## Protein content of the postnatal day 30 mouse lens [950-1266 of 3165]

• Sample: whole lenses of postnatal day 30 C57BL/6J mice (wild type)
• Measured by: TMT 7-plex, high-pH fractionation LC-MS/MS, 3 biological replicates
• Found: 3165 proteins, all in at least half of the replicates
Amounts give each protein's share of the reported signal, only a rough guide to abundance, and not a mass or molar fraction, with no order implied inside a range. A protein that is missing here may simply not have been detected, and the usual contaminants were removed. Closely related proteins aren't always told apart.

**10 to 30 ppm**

| Gene | Protein |
| --- | --- |
| Acaca | Acetyl-CoA carboxylase 1 |
| Acadl | Long-chain specific acyl-CoA dehydrogenase, mitochondrial |
| Acat1 | Acetyl-CoA acetyltransferase, mitochondrial |
| Acat2 | Acetyl-CoA acetyltransferase, cytosolic |
| Acp1 | Low molecular weight phosphotyrosine protein phosphatase |
| Actn2 | Alpha-actinin-2 |
| Actr10 | Actin-related protein 10 |
| Adi1 | Acireductone dioxygenase |
| Ak1 | Adenylate kinase isoenzyme 1 |
| Aldh6a1 | Methylmalonate-semialdehyde/malonate-semialdehyde dehydrogenase [acylating], mitochondrial |
| Alg2 | Alpha-1,3/1,6-mannosyltransferase ALG2 |
| Alyref | THO complex subunit 4 |
| Anxa7 | Annexin A7 |
| Ap2s1 | AP-2 complex subunit sigma |
| Api5 | Apoptosis inhibitor 5 |
| Arl2 | ADP-ribosylation factor-like protein 2 |
| Arpc5l | Actin-related protein 2/3 complex subunit 5-like protein |
| Atp5pf | ATP synthase peripheral stalk subunit F6, mitochondrial |
| Banf1 | Barrier-to-autointegration factor |
| Bin1 | Myc box-dependent-interacting protein 1 |
| Blvra | Biliverdin reductase A |
| Blvrb | Flavin reductase (NADPH) |
| Bola2 | BolA-like protein 2 |
| Bpgm | Bisphosphoglycerate mutase |
| Ccar2 | Cell cycle and apoptosis regulator protein 2 |
| Ccdc25 | Coiled-coil domain-containing protein 25 |
| Celf1 | CUGBP Elav-like family member 1 |
| Chd4 | Chromodomain-helicase-DNA-binding protein 4 |
| Clu | Clusterin |
| Cmpk1 | UMP-CMP kinase |
| Cnbp | CCHC-type zinc finger nucleic acid binding protein |
| Col18a1 | Collagen alpha-1(XVIII) chain |
| Copg2 | Coatomer subunit gamma-2 |
| Cox5b | Cytochrome c oxidase subunit 5B, mitochondrial |
| Cox6b1 | Cytochrome c oxidase subunit 6B1 |
| Cox6c | Cytochrome c oxidase subunit 6C |
| Cox7c | Cytochrome c oxidase subunit 7C, mitochondrial |
| Crk | Adapter molecule crk |
| Ctnnd1 | Catenin delta-1 |
| Ctps1 | CTP synthase 1 |
| Czib | CXXC motif containing zinc binding protein |
| Dlst | Dihydrolipoyllysine-residue succinyltransferase component of 2-oxoglutarate dehydrogenase complex, mitochondrial |
| Dnaja2 | DnaJ homolog subfamily A member 2 |
| Dnajb11 | DnaJ homolog subfamily B member 11 |
| Dnajb2 | DnaJ homolog subfamily B member 2 |
| Dpp8 | Dipeptidyl peptidase 8 |
| Drg1 | Developmentally-regulated GTP-binding protein 1 |
| Drg2 | Developmentally-regulated GTP-binding protein 2 |
| Echs1 | Enoyl-CoA hydratase, mitochondrial |
| Ecpas | Proteasome adapter and scaffold protein ECM29 |
| Eef1e1 | Eukaryotic translation elongation factor 1 epsilon-1 |
| Efhd2 | EF-hand domain-containing protein D2 |
| Elp2 | Elongator complex protein 2 |
| Erh | Enhancer of rudimentary homolog |
| Erich5 | Glutamate-rich protein 5 |
| Fhl1 | Four and a half LIM domains protein 1 |
| Fkbp9 | Peptidyl-prolyl cis-trans isomerase FKBP9 |
| Fnta | Protein farnesyltransferase/geranylgeranyltransferase type-1 subunit alpha |
| Gatd3 | Glutamine amidotransferase-like class 1 domain-containing protein 3, mitochondrial |
| Gfpt1 | Glutamine--fructose-6-phosphate aminotransferase [isomerizing] 1 |
| Gipc1 | PDZ domain-containing protein GIPC1 |
| Gls | Glutaminase kidney isoform, mitochondrial |
| Gmfb | Glia maturation factor beta |
| Gmps | GMP synthase [glutamine-hydrolyzing] |
| Got1 | Aspartate aminotransferase, cytoplasmic |
| Gpx1 | Glutathione peroxidase 1 |
| H1-3 | Histone H1.3 |
| Hadhb | Trifunctional enzyme subunit beta, mitochondrial |
| Hmbs | Porphobilinogen deaminase |
| Hmga2 | High mobility group protein HMGI-C |
| Hmgb3/Hmgb2 | High mobility group protein B3 |
| Hp1bp3 | Heterochromatin protein 1-binding protein 3 |
| Hsd17b10 | 3-hydroxyacyl-CoA dehydrogenase type-2 |
| Idh3a | Isocitrate dehydrogenase [NAD] subunit alpha, mitochondrial |
| Igbp1 | Immunoglobulin-binding protein 1 |
| Ilf2 | Interleukin enhancer-binding factor 2 |
| Impa1 | Inositol monophosphatase 1 |
| Impdh1/Impdh2 | Inosine-5'-monophosphate dehydrogenase 1 |
| Ipo9 | Importin-9 |
| Itga6 | Integrin alpha-6 |
| Jam3 | Junctional adhesion molecule C |
| Kif5c | Kinesin heavy chain isoform 5C |
| Kpna1/Kpna6 | Importin subunit alpha-5 |
| Lasp1 | LIM and SH3 domain protein 1 |
| Lima1 | LIM domain and actin-binding protein 1 |
| Lman1 | Protein ERGIC-53 |
| Lnpk | Endoplasmic reticulum junction formation protein lunapark |
| Lrrc47 | Leucine-rich repeat-containing protein 47 |
| Marcksl1 | MARCKS-related protein |
| Mat2a | S-adenosylmethionine synthase isoform type-2 |
| Mcm3 | DNA replication licensing factor MCM3 |
| Mcm6 | DNA replication licensing factor MCM6 |
| Me1 | NADP-dependent malic enzyme |
| Msi1 | RNA-binding protein Musashi homolog 1 |
| Msra | Mitochondrial peptide methionine sulfoxide reductase |
| Mybbp1a | Myb-binding protein 1A |
| Naa50 | N-alpha-acetyltransferase 50 |
| Ndufa11 | NADH dehydrogenase [ubiquinone] 1 alpha subcomplex subunit 11 |
| Ndufb11 | NADH dehydrogenase [ubiquinone] 1 beta subcomplex subunit 11, mitochondrial |
| Ndufb5 | NADH dehydrogenase [ubiquinone] 1 beta subcomplex subunit 5, mitochondrial |
| Ndufb6 | NADH dehydrogenase [ubiquinone] 1 beta subcomplex subunit 6 |
| Ndufc2 | NADH dehydrogenase [ubiquinone] 1 subunit C2 |
| Ndufs7 | NADH dehydrogenase [ubiquinone] iron-sulfur protein 7, mitochondrial |
| Nhlrc2 | NHL repeat-containing protein 2 |
| Nisch | Nischarin |
| Nit2 | Omega-amidase NIT2 |
| Nmral1 | NmrA-like family domain-containing protein 1 |
| Nolc1 | Nucleolar and coiled-body phosphoprotein 1 |
| Nomo1 | BOS complex subunit NOMO1 |
| Nsf | Vesicle-fusing ATPase |
| Nucb1 | Nucleobindin-1 |
| Nudt16l1 | Tudor-interacting repair regulator protein |
| Nudt2 | Bis(5'-nucleosyl)-tetraphosphatase [asymmetrical] |
| Nutf2 | Nuclear transport factor 2 |
| Ogfr | Opioid growth factor receptor |
| Pafah1b2 | Platelet-activating factor acetylhydrolase IB subunit alpha2 |
| Pcyox1 | Prenylcysteine oxidase 1 |
| Pdha1 | Pyruvate dehydrogenase E1 component subunit alpha, somatic form, mitochondrial |
| Pfas | Phosphoribosylformylglycinamidine synthase |
| Pfdn1 | Prefoldin subunit 1 |
| Picalm | Phosphatidylinositol-binding clathrin assembly protein |
| Pin4 | Peptidyl-prolyl cis-trans isomerase NIMA-interacting 4 |
| Pitpnb | Phosphatidylinositol transfer protein beta isoform |
| Pla2g7 | Platelet-activating factor acetylhydrolase |
| Pmpca | Mitochondrial-processing peptidase subunit alpha |
| Ppm1b | Protein phosphatase 1B |
| Ppm1f | Protein phosphatase 1F |
| Ppp1ca | Serine/threonine-protein phosphatase PP1-alpha catalytic subunit |
| Ppp1r12a | Protein phosphatase 1 regulatory subunit 12A |
| Ppp1r1a | Protein phosphatase 1 regulatory subunit 1A |
| Ppp2r2a | Serine/threonine-protein phosphatase 2A 55 kDa regulatory subunit B alpha isoform |
| Ppp5c | Serine/threonine-protein phosphatase 5 |
| Prps1 | Ribose-phosphate pyrophosphokinase 1 |
| Prrc2c | Protein PRRC2C |
| Psmd9 | 26S proteasome non-ATPase regulatory subunit 9 |
| Psme2 | Proteasome activator complex subunit 2 |
| Psme3 | Proteasome activator complex subunit 3 |
| Ptms | Parathymosin |
| Qdpr | Dihydropteridine reductase |
| Rab1b | Ras-related protein Rab-1B |
| Rab5a | Ras-related protein Rab-5A |
| Rad23a | UV excision repair protein RAD23 homolog A |
| Rala | Ras-related protein Ral-A |
| Ranbp2 | E3 SUMO-protein ligase RanBP2 |
| Ranbp6/Ipo5 | Ran-binding protein 6 |
| Rnpep | Aminopeptidase B |
| Rpn2 | Dolichyl-diphosphooligosaccharide--protein glycosyltransferase subunit 2 |
| Rrm1 | Ribonucleoside-diphosphate reductase large subunit |
| Rsu1 | Ras suppressor protein 1 |
| Rufy3 | Protein RUFY3 |
| S100a10 | Protein S100-A10 |
| Sdhb | Succinate dehydrogenase [ubiquinone] iron-sulfur subunit, mitochondrial |
| Sec13 | Protein SEC13 homolog |
| Sec22b | Vesicle-trafficking protein SEC22b |
| Sec61b | Protein transport protein Sec61 subunit beta |
| Sf3a1 | Splicing factor 3A subunit 1 |
| Sf3b1 | Splicing factor 3B subunit 1 |
| Sfrp1 | Secreted frizzled-related protein 1 |
| Sgta | Small glutamine-rich tetratricopeptide repeat-containing protein alpha |
| Sh3glb1/Sh3glb2 | Endophilin-B1 |
| Slc25a11 | Mitochondrial 2-oxoglutarate/malate carrier protein |
| Slc7a5 | Large neutral amino acids transporter small subunit 1 |
| Smc1a | Structural maintenance of chromosomes protein 1A |
| Smc3 | Structural maintenance of chromosomes protein 3 |
| Sms | Spermine synthase |
| Snrnp70 | U1 small nuclear ribonucleoprotein 70 kDa |
| Snrpa | U1 small nuclear ribonucleoprotein A |
| Snrpd2 | Small nuclear ribonucleoprotein Sm D2 |
| Snrpn | Small nuclear ribonucleoprotein-associated protein N |
| Snta1 | Alpha-1-syntrophin |
| Snu13 | NHP2-like protein 1 |
| Snx18 | Sorting nexin-18 |
| Sod2 | Superoxide dismutase [Mn], mitochondrial |
| Sparc | SPARC |
| Srp54 | Signal recognition particle subunit SRP54 |
| Srrm2 | Serine/arginine repetitive matrix protein 2 |
| Srsf2 | Serine/arginine-rich splicing factor 2 |
| Stam | Signal transducing adapter molecule 1 |
| Suclg1 | Succinate--CoA ligase [ADP/GDP-forming] subunit alpha, mitochondrial |
| Tagln2 | Transgelin-2 |
| Tfrc | Transferrin receptor protein 1 |
| Thrap3 | Thyroid hormone receptor-associated protein 3 |
| Timm8b | Mitochondrial import inner membrane translocase subunit Tim8 B |
| Tiprl | TIP41-like protein |
| Tmpo | Lamina-associated polypeptide 2, isoforms beta/delta/epsilon/gamma |
| Tmx1 | Thioredoxin-related transmembrane protein 1 |
| Tomm34 | Mitochondrial import receptor subunit TOM34 |
| Tpd52l2 | Tumor protein D54 |
| Tpm4 | Tropomyosin alpha-4 chain |
| Trappc3 | Trafficking protein particle complex subunit 3 |
| Tsc22d1/Tsc22d4/Tsc22d3 | TSC22 domain family protein 1 |
| Tsnax | Translin-associated protein X |
| Twf1 | Twinfilin-1 |
| Twf2/Twf1 | Twinfilin-2 |
| Txndc12 | Thioredoxin domain-containing protein 12 |
| Txnrd1 | Thioredoxin reductase 1, cytoplasmic |
| U2af2 | Splicing factor U2AF 65 kDa subunit |
| Uba3 | NEDD8-activating enzyme E1 catalytic subunit |
| Uba6 | Ubiquitin-like modifier-activating enzyme 6 |
| Ubfd1 | Ubiquitin domain-containing protein UBFD1 |
| Ufm1 | Ubiquitin-fold modifier 1 |
| Uqcrb | Cytochrome b-c1 complex subunit 7 |
| Vapb/Vapa | Vesicle-associated membrane protein-associated protein B |
| Vit | Vitrin |
| Vps4b/Vps4a | Vacuolar protein sorting-associated protein 4B |
| Wbp2 | WW domain-binding protein 2 |
| Wipi1 | WD repeat domain phosphoinositide-interacting protein 1 |

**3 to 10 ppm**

| Gene name | Protein name |
| --- | --- |
| Abi2 | Abl interactor 2 |
| Acyp2 | Acylphosphatase-2 |
| Adrm1 | Proteasomal ubiquitin receptor ADRM1 |
| Anp32e | Acidic leucine-rich nuclear phosphoprotein 32 family member E |
| Arfgap2 | ADP-ribosylation factor GTPase-activating protein 2 |
| Atp5f1d | ATP synthase F(1) complex subunit delta, mitochondrial |
| Atp5f1e | ATP synthase F(1) complex subunit epsilon, mitochondrial |
| Atp5me | ATP synthase F(0) complex subunit e, mitochondrial |
| Atp6v1h | V-type proton ATPase subunit H |
| Bag6 | Large proline-rich protein BAG6 |
| Bzw2/Bzw1 | eIF5-mimic protein 1 |
| Camk2g/Camk2d | Calcium/calmodulin-dependent protein kinase type II subunit gamma |
| Cbx1 | Chromobox protein homolog 1 |
| Cnpy2 | Protein canopy homolog 2 |
| Cope | Coatomer subunit epsilon |
| Cpne3/Cpne7 | Copine-3 |
| Crkl | Crk-like protein |
| Cstf2/Cstf2t | Cleavage stimulation factor subunit 2 |
| Cul2 | Cullin-2 |
| Dcakd | Dephospho-CoA kinase domain-containing protein |
| Ddx6 | Probable ATP-dependent RNA helicase DDX6 |
| Dek | Protein DEK |
| Dhx29 | ATP-dependent RNA helicase DHX29 |
| Dnajc8 | DnaJ homolog subfamily C member 8 |
| Dock5 | Dedicator of cytokinesis protein 5 |
| Dync1li2 | Cytoplasmic dynein 1 light intermediate chain 2 |
| Eif1/Eif1b | Eukaryotic translation initiation factor 1 |
| Eif4a3 | Eukaryotic initiation factor 4A-III |
| Ensa | Alpha-endosulfine |
| Fam169a | Soluble lamin-associated protein of 75 kDa |
| Folr1 | Folate receptor alpha |
| Gnb2 | Guanine nucleotide-binding protein G(I)/G(S)/G(T) subunit beta-2 |
| Gorasp2 | Golgi reassembly-stacking protein 2 |
| Gsta4 | Glutathione S-transferase A4 |
| Guk1 | Guanylate kinase |
| Hdac1/Hdac2 | Histone deacetylase 1 |
| Hexb | Beta-hexosaminidase subunit beta |
| Hmgn3 | High mobility group nucleosome-binding domain-containing protein 3 |
| Hnrnpdl | Heterogeneous nuclear ribonucleoprotein D-like |
| Hnrnph1 | Heterogeneous nuclear ribonucleoprotein H |
| Hsd17b12 | Very-long-chain 3-oxoacyl-CoA reductase |
| Hspg2 | Basement membrane-specific heparan sulfate proteoglycan core protein |
| Hypk | Huntingtin-interacting protein K |
| Ipo8 | Importin-8 |
| Ist1 | IST1 homolog |
| Klc4/Klc2 | Kinesin light chain 4 |
| Lims1 | LIM and senescent cell antigen-like-containing domain protein 1 |
| Luc7l2 | Putative RNA-binding protein Luc7-like 2 |
| Lztfl1 | Leucine zipper transcription factor-like protein 1 |
| Mcm2 | DNA replication licensing factor MCM2 |
| Mia3 | Transport and Golgi organization protein 1 homolog |
| Mtch2 | Mitochondrial carrier homolog 2 |
| Mxra7 | Matrix-remodeling-associated protein 7 |
| Myg1 | MYG1 exonuclease |
| Naxe | NAD(P)H-hydrate epimerase |
| Ndufa9 | NADH dehydrogenase [ubiquinone] 1 alpha subcomplex subunit 9, mitochondrial |
| Nipsnap2 | Protein NipSnap homolog 2 |
| Npc2 | NPC intracellular cholesterol transporter 2 |
| Nt5c2 | Cytosolic purine 5'-nucleotidase |
| Nucks1 | Nuclear ubiquitous casein and cyclin-dependent kinase substrate 1 |
| Ociad1 | OCIA domain-containing protein 1 |
| Oxct1 | Succinyl-CoA:3-ketoacid coenzyme A transferase 1, mitochondrial |
| Pacsin2 | Protein kinase C and casein kinase substrate in neurons protein 2 |
| Pdhb | Pyruvate dehydrogenase E1 component subunit beta, mitochondrial |
| Pgrmc1/Pgrmc2 | Membrane-associated progesterone receptor component 1 |
| Plxnb2 | Plexin-B2 |
| Prdx3 | Thioredoxin-dependent peroxide reductase, mitochondrial |
| Prdx4 | Peroxiredoxin-4 |
| Prox1 | Prospero homeobox protein 1 |
| Prpsap1/Prpsap2 | Phosphoribosyl pyrophosphate synthase-associated protein 1 |
| Ptbp2/Ptbp1/Ptbp3 | Polypyrimidine tract-binding protein 2 |
| Ptpru | Receptor-type tyrosine-protein phosphatase U |
| Pxdn | Peroxidasin homolog |
| Pycr2 | Pyrroline-5-carboxylate reductase 2 |
| Rab18 | Ras-related protein Rab-18 |
| Rbm38 | RNA-binding protein 38 |
| Rida | 2-iminobutanoate/2-iminopropanoate deaminase |
| Rnf114 | E3 ubiquitin-protein ligase RNF114 |
| Rnf123/Eif5 | E3 ubiquitin-protein ligase RNF123 |
| Rpl22l1 | Ribosomal protein eL22-like 1 |
| Sar1b | Small COPII coat GTPase SAR1B |
| Scd2 | Stearoyl-CoA desaturase 2 |
| Sec61a1 | Protein transport protein Sec61 subunit alpha isoform 1 |
| Septin11 | Septin-11 |
| Septin9 | Septin-9 |
| Serpinc1 | Antithrombin-III |
| Smyd5 | Protein-lysine N-trimethyltransferase SMYD5 |
| Snap47 | Synaptosomal-associated protein 47 |
| Snx12/Snx3 | Sorting nexin-12 |
| Snx3 | Sorting nexin-3 |
| Srprb | Signal recognition particle receptor subunit beta |
| Srrt | Serrate RNA effector molecule homolog |
| Srsf6 | Serine/arginine-rich splicing factor 6 |
| Stt3a | Dolichyl-diphosphooligosaccharide--protein glycosyltransferase subunit STT3A |
| Tcea1 | Transcription elongation factor A protein 1 |
| Tcerg1 | Transcription elongation regulator 1 |
| Tcof1 | Treacle protein |
| Tmed2 | Transmembrane emp24 domain-containing protein 2 |
| Tnpo2 | Transportin-2 |
| Top1 | DNA topoisomerase 1 |
| Ttll12 | Tubulin--tyrosine ligase-like protein 12 |
| Tubb3/Tubb6 | Tubulin beta-3 chain |
| Txndc9 | Thioredoxin domain-containing protein 9 |
| Ubqln1/Ubqln2 | Ubiquilin-1 |
| Umps | Uridine 5'-monophosphate synthase |
| Uqcrfs1 | Cytochrome b-c1 complex subunit Rieske, mitochondrial |
| Usp4 | Ubiquitin carboxyl-terminal hydrolase 4 |
| Usp47 | Ubiquitin carboxyl-terminal hydrolase 47 |
| Wnk1 | Serine/threonine-protein kinase WNK1 |
| Znrd2 | Protein ZNRD2 |